**Qpct (Glutaminyl-peptide cyclotransferase), Mus musculus**

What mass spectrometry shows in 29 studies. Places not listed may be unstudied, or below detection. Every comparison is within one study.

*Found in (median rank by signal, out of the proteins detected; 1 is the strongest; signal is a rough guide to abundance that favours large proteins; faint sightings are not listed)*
cerebrospinal fluid  rank 570 of 1900 (4 studies, 410 to 640)
blood plasma  rank 780 of 1700 (2 studies, 450 to 1100)
hypothalamus  rank 3400 of 7100 (3 studies, 2900 to 4100)
MIN6 cells  rank 3500 of 5600 (2 studies, 1800 to 5100)
MutuDC cells  rank 3800 of 6400 (1 study)
brain  rank 4800 of 8300 (1 study)
thoracic aorta  rank 4700 of 7900 (1 study)
cortical neurons  rank 5000 of 8600 (1 study)
IMG microglial cells  rank 5000 of 8300 (1 study)
testis  rank 5300 of 8400 (3 studies, 4900 to 7100)
primary neurons  rank 5600 of 9200 (1 study)
retina  rank 5300 of 7700 (1 study)

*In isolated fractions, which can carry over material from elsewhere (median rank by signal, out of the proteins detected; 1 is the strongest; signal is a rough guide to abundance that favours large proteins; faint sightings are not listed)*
reprogrammed hepatocytes, culture medium  rank 43 of 1700 (1 study)
9091 pancreatic cancer cells, culture medium  rank 630 of 2700 (1 study)

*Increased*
membrane fraction of bone marrow cells from INR leukemic mice co-cultured with bone marrow endothelial cells; Compound 27 Elovl1 inhibitor (7 days) vs vehicle: 1.7× (n=3)
cerebrospinal fluid of 3-month-old C57BL/6J mice; pexidartinib (PLX3397) microglia depletion vs untreated control: 1.8× (n=9)
MutuDC dendritic cell line from mouse; bafilomycin A1 vs mock: 3.9× (n=3)
pancreatic islets of female mice; beta-cell Vps41 knockout vs floxed control: 3.7× (n=3)
24 h urine collections from adult LRP2(fl/fl);apoE-Cre mice; proximal tubule megalin deletion vs Cre-negative control, before cardiac arrest and CPR: 31× (n=2)

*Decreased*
secreted proteins in concentrated culture supernatant of mouse 9091 pancreatic cancer cells; trametinib plus nintedanib (3 days) vs untreated: 7.7× (n=3)
secreted proteins in concentrated culture supernatant of mouse 9091 pancreatic cancer cells; trametinib plus nintedanib (7 days) vs untreated: 4.8× (n=3)
MutuDC dendritic cell line from mouse; CpG vs mock: 14× (n=3)
conditioned medium of cultured pancreatic cancer cells derived from KPCP mouse tumors; BB94 vs DMSO: 1.5× (n=3)
serum-free conditioned medium of mouse RAW264.7 macrophage cells; DMXAA (4 h) vs DMSO: 3.7× (n=3)

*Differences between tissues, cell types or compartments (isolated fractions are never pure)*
Mus musculus; dorsal spinal cord vs dorsal root ganglia: quantified only in Spinal cord (n=6)